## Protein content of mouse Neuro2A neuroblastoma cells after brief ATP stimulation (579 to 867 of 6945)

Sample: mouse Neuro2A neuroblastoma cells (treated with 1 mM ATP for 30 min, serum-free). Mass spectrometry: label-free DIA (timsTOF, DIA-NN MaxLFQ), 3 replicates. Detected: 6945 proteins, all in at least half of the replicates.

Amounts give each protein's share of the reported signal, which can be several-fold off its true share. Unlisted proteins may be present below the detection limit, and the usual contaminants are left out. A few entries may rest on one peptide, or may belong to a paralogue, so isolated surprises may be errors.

symbol	protein_id	protein_name	share (%)
Uso1	Q9Z1Z0	General vesicular transport factor p115	0.038
Rab5c	P35278	Ras-related protein Rab-5C	0.038
Sord	Q64442	Sorbitol dehydrogenase	0.038
Gstp1	P19157	Glutathione S-transferase P 1	0.038
Hnrnpll	Q921F4	Heterogeneous nuclear ribonucleoprotein L-like	0.038
Cacybp	Q9CXW3	Calcyclin-binding protein	0.037
Mcm3	P25206	DNA replication licensing factor MCM3	0.037
Gdi1	P50396	Rab GDP dissociation inhibitor alpha	0.037
Ddx1	Q91VR5	ATP-dependent RNA helicase DDX1	0.037
Cmpk1	Q9DBP5	UMP-CMP kinase	0.037
Snrpa1	P57784	U2 small nuclear ribonucleoprotein A'	0.037
Ssr1	Q9CY50	Translocon-associated protein subunit alpha	0.037
Thop1	Q8C1A5	Thimet oligopeptidase	0.037
Ilf3	Q9Z1X4	Interleukin enhancer-binding factor 3	0.037
Tpp2	Q64514	Tripeptidyl-peptidase 2	0.037
Lap3	Q9CPY7	Cytosol aminopeptidase	0.037
Nhp2	Q9CRB2	H/ACA ribonucleoprotein complex subunit 2	0.037
Psph	Q99LS3	Phosphoserine phosphatase	0.037
Rpl38	Q9JJI8	Large ribosomal subunit protein eL38	0.037
Atad3	Atad3		0.036
Psmb6	Q60692	Proteasome subunit beta type-6	0.036
RTRAF	Q9CQE8	RNA transcription, translation and transport factor protein	0.036
Arcn1	Q5XJY5	Coatomer subunit delta	0.036
Ppp1ca	P62137	Serine/threonine-protein phosphatase PP1-alpha catalytic subunit	0.036
Hadh	Q61425	Hydroxyacyl-coenzyme A dehydrogenase, mitochondrial	0.036
Exosc4	Q921I9	Exosome complex component RRP41	0.036
Pabpn1	Q8CCS6	Polyadenylate-binding protein 2	0.036
ATP5IF1	ATP5IF1		0.036
Septin9	Q80UG5	Septin-9	0.036
Cops2	P61202	COP9 signalosome complex subunit 2	0.036
Slc25a12	Q8BH59	Electrogenic aspartate/glutamate antiporter SLC25A12, mitochondrial	0.036
Fxr1	Q61584	RNA-binding protein FXR1	0.036
Gcn1	E9PVA8	Stalled ribosome sensor GCN1	0.036
Gls	D3Z7P3	Glutaminase kidney isoform, mitochondrial	0.036
Timm50	Q9D880	Mitochondrial import inner membrane translocase subunit TIM50	0.036
Mest	Q07646	Mesoderm-specific transcript protein	0.035
Psmd12	Q9D8W5	26S proteasome non-ATPase regulatory subunit 12	0.035
Apex1	P28352	DNA repair nuclease/redox regulator APEX1	0.035
Atxn10	P28658	Ataxin-10	0.035
Otub1	Q7TQI3	Ubiquitin thioesterase OTUB1	0.035
Drg1	P32233	Developmentally-regulated GTP-binding protein 1	0.035
Slirp	Q9D8T7	SRA stem-loop-interacting RNA-binding protein, mitochondrial	0.035
Adrm1	Q9JKV1	Proteasomal ubiquitin receptor ADRM1	0.035
Snrpg	P62309	Small nuclear ribonucleoprotein G	0.035
Ssr4	Q62186	Translocon-associated protein subunit delta	0.035
Samm50	Q8BGH2	Sorting and assembly machinery component 50 homolog	0.035
Itpa	Q9D892	Inosine triphosphate pyrophosphatase	0.035
Eif2b4	Q61749	Translation initiation factor eIF2B subunit delta	0.035
Por	P37040	NADPH--cytochrome P450 reductase	0.035
Ciapin1	Q8WTY4	Anamorsin	0.035
Arpc3	Q9JM76	Actin-related protein 2/3 complex subunit 3	0.035
Crmp1	P97427	Dihydropyrimidinase-related protein 1	0.034
Prpsap1	Q9D0M1	Phosphoribosyl pyrophosphate synthase-associated protein 1	0.034
Ubac2	Q8R1K1	Ubiquitin-associated domain-containing protein 2	0.034
Bdh1	Q80XN0	D-beta-hydroxybutyrate dehydrogenase, mitochondrial	0.034
Plod3	Q9R0E1	Multifunctional procollagen lysine hydroxylase and glycosyltransferase LH3	0.034
Hnrnpul2	Q00PI9	Heterogeneous nuclear ribonucleoprotein U-like protein 2	0.034
Prpf8	Q99PV0	Pre-mRNA-processing-splicing factor 8	0.034
Nomo1	Q6GQT9	BOS complex subunit NOMO1	0.034
Bclaf1	Q8K019	Bcl-2-associated transcription factor 1	0.034
Erlin2	Q8BFZ9	Erlin-2	0.034
Glo1	Q9CPU0	Lactoylglutathione lyase	0.034
Gsn	P13020	Gelsolin	0.034
Ctsd	P18242	Cathepsin D	0.034
Lrrc47	Q505F5	Leucine-rich repeat-containing protein 47	0.034
Srp68	Q8BMA6	Signal recognition particle subunit SRP68	0.034
Clpb	Q60649	Mitochondrial disaggregase	0.034
Syngr3	Q8R191	Synaptogyrin-3	0.033
Pfn2	Q9JJV2	Profilin-2	0.033
Emb	P21995	Embigin	0.033
Pwp2	Q8BU03	Periodic tryptophan protein 2 homolog	0.033
Rbm14	Q8C2Q3	RNA-binding protein 14	0.033
Eloc	P83940	Elongin-C	0.033
Hprt1	P00493	Hypoxanthine-guanine phosphoribosyltransferase	0.033
Ewsr1	Q61545	RNA-binding protein EWS	0.033
Sec22b	O08547	Vesicle-trafficking protein SEC22b	0.033
Psmd13	Q9WVJ2	26S proteasome non-ATPase regulatory subunit 13	0.033
Pitpnb	P53811	Phosphatidylinositol transfer protein beta isoform	0.033
Asl	Q91YI0	Argininosuccinate lyase	0.033
Nsf	P46460	Vesicle-fusing ATPase	0.033
Pdcd11	Q6NS46	Protein RRP5 homolog	0.033
Gdap1l1	Q8VE33	Ganglioside-induced differentiation-associated protein 1-like 1	0.033
Tubb2b	Q9CWF2	Tubulin beta-2B chain	0.032
Ap2m1	P84091	AP-2 complex subunit mu	0.032
Acat1	Q8QZT1	Acetyl-CoA acetyltransferase, mitochondrial	0.032
Syngr1	O55100	Synaptogyrin-1	0.032
Eif3h	Q91WK2	Eukaryotic translation initiation factor 3 subunit H	0.032
Uchl5	Q9WUP7	Ubiquitin carboxyl-terminal hydrolase isozyme L5	0.032
Ndufa13	Q9ERS2	NADH dehydrogenase [ubiquinone] 1 alpha subcomplex subunit 13	0.032
Psme3	P61290	Proteasome activator complex subunit 3	0.032
Pafah1b1	P63005	Platelet-activating factor acetylhydrolase IB subunit beta	0.032
Sf3a2	Q62203	Splicing factor 3A subunit 2	0.032
Ndufaf2	Q59J78	NADH dehydrogenase [ubiquinone] 1 alpha subcomplex assembly factor 2	0.032
Copb1	Q9JIF7	Coatomer subunit beta	0.032
Aldh1l2	Q8K009	Mitochondrial 10-formyltetrahydrofolate dehydrogenase	0.032
Eif3g	Q9Z1D1	Eukaryotic translation initiation factor 3 subunit G	0.032
Atp5me	Q06185	ATP synthase F(0) complex subunit e, mitochondrial	0.032
Abce1	P61222	ATP-binding cassette sub-family E member 1	0.032
Upf1	Q9EPU0	Regulator of nonsense transcripts 1	0.032
Snrnp200	Q6P4T2	U5 small nuclear ribonucleoprotein 200 kDa helicase	0.032
Sptan1	P16546	Spectrin alpha chain, non-erythrocytic 1	0.032
Lars1	Q8BMJ2	Leucine--tRNA ligase, cytoplasmic	0.032
Iqgap1	Q9JKF1	Ras GTPase-activating-like protein IQGAP1	0.032
Sumo2	P61957	Small ubiquitin-related modifier 2	0.032
Ufm1	P61961	Ubiquitin-fold modifier 1	0.032
Tmed4	Q8R1V4	Transmembrane emp24 domain-containing protein 4	0.031
Rbm19	Q8R3C6	Probable RNA-binding protein 19	0.031
Elavl4	Q61701	ELAV-like protein 4	0.031
Sptbn1	Q62261	Spectrin beta chain, non-erythrocytic 1	0.031
Metap2	O08663	Methionine aminopeptidase 2	0.031
Myl6	Q60605	Myosin light polypeptide 6	0.031
Pepd	Q11136	Xaa-Pro dipeptidase	0.031
Arf4	P61750	ADP-ribosylation factor 4	0.031
Mtrex	Q9CZU3	Exosome RNA helicase MTR4	0.031
Sbds	P70122	Ribosome maturation protein SBDS	0.031
Psmc5	P62196	26S proteasome regulatory subunit 8	0.031
Slc2a3	P32037	Solute carrier family 2, facilitated glucose transporter member 3	0.031
Aldh9a1	Q9JLJ2	4-trimethylaminobutyraldehyde dehydrogenase	0.031
Psmd7	P26516	26S proteasome non-ATPase regulatory subunit 7	0.031
Aldh1b1	Q9CZS1	Aldehyde dehydrogenase X, mitochondrial	0.031
Ap2a1	P17426	AP-2 complex subunit alpha-1	0.031
Rtn3	Q9ES97	Reticulon-3	0.03
Dnm1l	Q8K1M6	Dynamin-1-like protein	0.03
Zc3h11a	Q6NZF1	Zinc finger CCCH domain-containing protein 11A	0.03
Mogs	Q80UM7	Mannosyl-oligosaccharide glucosidase	0.03
Mcm6	P97311	DNA replication licensing factor MCM6	0.03
Cdc42	P60766	Cell division control protein 42 homolog	0.03
Pfas	Q5SUR0	Phosphoribosylformylglycinamidine synthase	0.03
Septin2	P42208	Septin-2	0.03
Rplp1	P47955	Large ribosomal subunit protein P1	0.03
Paics	Q9DCL9	Bifunctional phosphoribosylaminoimidazole carboxylase/phosphoribosylaminoimidazole succinocarboxamide synthetase	0.03
Bcap31	Q61335	B-cell receptor-associated protein 31	0.03
Tnpo1	Q8BFY9	Transportin-1	0.03
Emc3	Q99KI3	ER membrane protein complex subunit 3	0.03
Gtpbp4	Q99ME9	GTP-binding protein 4	0.03
CFAP20DC	CFAP20DC		0.03
Nudt5	Q9JKX6	ADP-sugar pyrophosphatase	0.03
Tomm40	Q9QYA2	Mitochondrial import receptor subunit TOM40 homolog	0.03
Rpa1	Q8VEE4	Replication protein A 70 kDa DNA-binding subunit	0.03
Naa50	Q6PGB6	N-alpha-acetyltransferase 50	0.03
Rab2a	P53994	Ras-related protein Rab-2A	0.029
Tpm3	P21107	Tropomyosin alpha-3 chain	0.029
Stt3a	P46978	Dolichyl-diphosphooligosaccharide--protein glycosyltransferase subunit STT3A	0.029
Casp3	P70677	Caspase-3	0.029
Bzw1	Q9CQC6	eIF5-mimic protein 2	0.029
Mars1	Q68FL6	Methionine--tRNA ligase, cytoplasmic	0.029
Rpl7l1	Q9D8M4	Large ribosomal subunit protein uL30-like 1	0.029
Bag3	Q9JLV1	BAG family molecular chaperone regulator 3	0.029
Cars1	Q9ER72	Cysteine--tRNA ligase, cytoplasmic	0.029
Prkar1a	Q9DBC7	cAMP-dependent protein kinase type I-alpha regulatory subunit	0.029
Mat2b	Q99LB6	Methionine adenosyltransferase 2 subunit beta	0.028
Smarca5	Q91ZW3	SWI/SNF-related matrix-associated actin-dependent regulator of chromatin subfamily A member 5	0.028
Dlst	Q9D2G2	Dihydrolipoyllysine-residue succinyltransferase component of 2-oxoglutarate dehydrogenase complex, mitochondrial	0.028
Tcea1	P10711	Transcription elongation factor A protein 1	0.028
Copb2	O55029	Coatomer subunit beta'	0.028
Dad1	P61804	Dolichyl-diphosphooligosaccharide--protein glycosyltransferase subunit DAD1	0.028
Lman2	Q9DBH5	Vesicular integral-membrane protein VIP36	0.028
Sdhd	Q9CXV1	Succinate dehydrogenase [ubiquinone] cytochrome b small subunit, mitochondrial	0.028
Marcks	P26645	Myristoylated alanine-rich C-kinase substrate	0.028
Rrs1	Q9CYH6	Ribosome biogenesis regulatory protein homolog	0.028
Prps1	Q9D7G0	Ribose-phosphate pyrophosphokinase 1	0.028
Ipo7	Q9EPL8	Importin-7	0.028
Pmpcb	Q9CXT8	Mitochondrial-processing peptidase subunit beta	0.028
Cyrib	Q921M7	CYFIP-related Rac1 interactor B	0.028
Dhx29	Q6PGC1	ATP-dependent RNA helicase DHX29	0.028
Nap1l4	Q78ZA7	Nucleosome assembly protein 1-like 4	0.028
Tiprl	Q8BH58	TIP41-like protein	0.028
Smu1	Q3UKJ7	WD40 repeat-containing protein SMU1	0.028
Tln1	P26039	Talin-1	0.028
Pfdn2	O70591	Prefoldin subunit 2	0.028
Ero1a	Q8R180	ERO1-like protein alpha	0.028
Sf3a3	Q9D554	Splicing factor 3A subunit 3	0.028
Nup50	Q9JIH2	Nuclear pore complex protein Nup50	0.028
Raly	Q64012	RNA-binding protein Raly	0.028
Eif3l	Q8QZY1	Eukaryotic translation initiation factor 3 subunit L	0.028
Hdac1	O09106	Histone deacetylase 1	0.027
Vps26a	P40336	Vacuolar protein sorting-associated protein 26A	0.027
Ddx18	Q8K363	ATP-dependent RNA helicase DDX18	0.027
Dek	Q7TNV0	Protein DEK	0.027
P4ha2	Q60716	Prolyl 4-hydroxylase subunit alpha-2	0.027
Ptma	P26350	Prothymosin alpha	0.027
Rab18	P35293	Ras-related protein Rab-18	0.027
Tsn	Q62348	Translin	0.027
Actr2	P61161	Actin-related protein 2	0.027
Poldip3	Q8BG81	Polymerase delta-interacting protein 3	0.027
Cnpy2	Q9QXT0	Protein canopy homolog 2	0.027
Tsfm	Q9CZR8	Elongation factor Ts, mitochondrial	0.027
Arl8b	Q9CQW2	ADP-ribosylation factor-like protein 8B	0.027
Rpl36a	P83882	Large ribosomal subunit protein eL42	0.027
Nat10	Q8K224	RNA cytidine acetyltransferase	0.027
Dnaja2	Q9QYJ0	DnaJ homolog subfamily A member 2	0.027
Lyar	Q08288	Cell growth-regulating nucleolar protein	0.027
Pard3	Q99NH2	Partitioning defective 3 homolog	0.027
Sec31a	Q3UPL0	Protein transport protein Sec31A	0.027
Zc3h18	Q0P678	Zinc finger CCCH domain-containing protein 18	0.027
Mydgf	Q9CPT4	Myeloid-derived growth factor	0.027
Cdc37	Q61081	Hsp90 co-chaperone Cdc37	0.027
Ncln	Q8VCM8	BOS complex subunit NCLN	0.026
Eif2s2	Q99L45	Eukaryotic translation initiation factor 2 subunit 2	0.026
Slc16a3	P57787	Monocarboxylate transporter 4	0.026
Gfm1	Q8K0D5	Elongation factor G, mitochondrial	0.026
Map1s	Q8C052	Microtubule-associated protein 1S	0.026
Plpbp	Q9Z2Y8	Pyridoxal phosphate homeostasis protein	0.026
Rsu1	Q01730	Ras suppressor protein 1	0.026
Sgta	Q8BJU0	Small glutamine-rich tetratricopeptide repeat-containing protein alpha	0.026
Ilf2	Q9CXY6	Interleukin enhancer-binding factor 2	0.026
Gar1	Q9CY66	H/ACA ribonucleoprotein complex subunit 1	0.026
Map4	P27546	Microtubule-associated protein 4	0.026
Pnn	O35691	Pinin	0.026
Galk1	Q9R0N0	Galactokinase	0.026
Gspt1	Q8R050	Eukaryotic peptide chain release factor GTP-binding subunit ERF3A	0.026
Dctn1	O08788	Dynactin subunit 1	0.026
Rheb	Q921J2	GTP-binding protein Rheb	0.026
Pcmt1	P23506	Protein-L-isoaspartate(D-aspartate) O-methyltransferase	0.026
Fdps	Q920E5	Farnesyl pyrophosphate synthase	0.026
Twf1	Q91YR1	Twinfilin-1	0.026
Ap1m1	P35585	AP-1 complex subunit mu-1	0.026
Pfkl	P12382	ATP-dependent 6-phosphofructokinase, liver type	0.026
Srsf9	Q9D0B0	Serine/arginine-rich splicing factor 9	0.026
Bop1	P97452	Ribosome biogenesis protein BOP1	0.026
Tpr	F6ZDS4	Nucleoprotein TPR	0.026
Atxn2l	Q7TQH0	Ataxin-2-like protein	0.026
Ranbp2	Q9ERU9	E3 SUMO-protein ligase RanBP2	0.026
Slc27a4	Q91VE0	Long-chain fatty acid transport protein 4	0.026
Cdipt	Q8VDP6	CDP-diacylglycerol--inositol 3-phosphatidyltransferase	0.026
Gpx4	O70325	Phospholipid hydroperoxide glutathione peroxidase GPX4	0.026
Yme1l1	O88967	ATP-dependent zinc metalloprotease YME1L1	0.026
Alad	P10518	Delta-aminolevulinic acid dehydratase	0.025
Hebp1	Q9R257	Heme-binding protein 1	0.025
Srpk1	O70551	SRSF protein kinase 1	0.025
Hspa4l	P48722	Heat shock 70 kDa protein 4L	0.025
Dazap1	Q9JII5	DAZ-associated protein 1	0.025
Dnajc7	Q9QYI3	DnaJ homolog subfamily C member 7	0.025
Tpm4	Q6IRU2	Tropomyosin alpha-4 chain	0.025
Psmc1	P62192	26S proteasome regulatory subunit 4	0.025
Rab10	P61027	Ras-related protein Rab-10	0.025
Copg1	Q9QZE5	Coatomer subunit gamma-1	0.025
Rab3c	P62823	Ras-related protein Rab-3C	0.025
Arl6ip5	Q8R5J9	PRA1 family protein 3	0.025
Ddx47	Q9CWX9	Probable ATP-dependent RNA helicase DDX47	0.025
Utp4	Q8R2N2	U3 small nucleolar RNA-associated protein 4 homolog	0.025
Pgrmc2	Q80UU9	Membrane-associated progesterone receptor component 2	0.025
Tmx2	Q9D710	Thioredoxin-related transmembrane protein 2	0.025
Hars1	Q61035	Histidine--tRNA ligase, cytoplasmic	0.025
Slc25a1	Q8JZU2	Tricarboxylate transport protein, mitochondrial	0.025
Tsr1	Q5SWD9	Pre-rRNA-processing protein TSR1 homolog	0.025
Flnc	Q8VHX6	Filamin-C	0.025
Abcf1	Q6P542	ATP-binding cassette sub-family F member 1	0.025
Csrp1	P97315	Cysteine and glycine-rich protein 1	0.025
H2ac21	Q64522	Histone H2A type 2-B	0.025
Rpl39	P62892	Large ribosomal subunit protein eL39	0.025
Slc25a30	Q9CR58	Kidney mitochondrial carrier protein 1	0.025
Pitpna	P53810	Phosphatidylinositol transfer protein alpha isoform	0.025
Larp4	Q8BWW4	La-related protein 4	0.025
Tbcb	Q9D1E6	Tubulin-folding cofactor B	0.025
Ppp1r7	Q3UM45	Protein phosphatase 1 regulatory subunit 7	0.025
Lpcat3	Q91V01	Lysophospholipid acyltransferase 5	0.025
Uqcr10	Q8R1I1	Cytochrome b-c1 complex subunit 9	0.025
Dcps	Q9DAR7	m7GpppX diphosphatase	0.025
Adsl	P54822	Adenylosuccinate lyase	0.025
Blvra	Q9CY64	Biliverdin reductase A	0.025
Syn2	Q64332	Synapsin-2	0.025
Psmd1	Q3TXS7	26S proteasome non-ATPase regulatory subunit 1	0.024
Smarcc1	P97496	SWI/SNF complex subunit SMARCC1	0.024
Ap2s1	P62743	AP-2 complex subunit sigma	0.024
Bub3	Q9WVA3	Mitotic checkpoint protein BUB3	0.024
Bpnt1	Q9Z0S1	3'(2'),5'-bisphosphate nucleotidase 1	0.024
Capza2	P47754	F-actin-capping protein subunit alpha-2	0.024
Rab14	Q91V41	Ras-related protein Rab-14	0.024
Abcb10	Q9JI39	ATP-binding cassette sub-family B member 10, mitochondrial	0.024
Myh10	Q61879	Myosin-10	0.024
Gps1	Q99LD4	COP9 signalosome complex subunit 1	0.024
Fth1	P09528	Ferritin heavy chain	0.024
Hspa14	Q99M31	Heat shock 70 kDa protein 14	0.024
Atp5md	Atp5md		0.024
Sf3a1	Q8K4Z5	Splicing factor 3A subunit 1	0.024
Me1	P06801	NADP-dependent malic enzyme	0.024
Sccpdh	Q8R127	Saccharopine dehydrogenase-like oxidoreductase	0.024
Acsl1	P41216	Long-chain-fatty-acid--CoA ligase 1	0.024
Cops3	O88543	COP9 signalosome complex subunit 3	0.024
Lbr	Q3U9G9	Delta(14)-sterol reductase LBR	0.024
Celf1	P28659	CUGBP Elav-like family member 1	0.024
Rab21	P35282	Ras-related protein Rab-21	0.024
Ddx6	P54823	Probable ATP-dependent RNA helicase DDX6	0.024
Smchd1	Q6P5D8	Structural maintenance of chromosomes flexible hinge domain-containing protein 1	0.024
Scfd1	Q8BRF7	Sec1 family domain-containing protein 1	0.024
Ap2a2	P17427	AP-2 complex subunit alpha-2	0.024
Pwp1	Q99LL5	Periodic tryptophan protein 1 homolog	0.024
Fam98b	Q80VD1	Protein FAM98B	0.023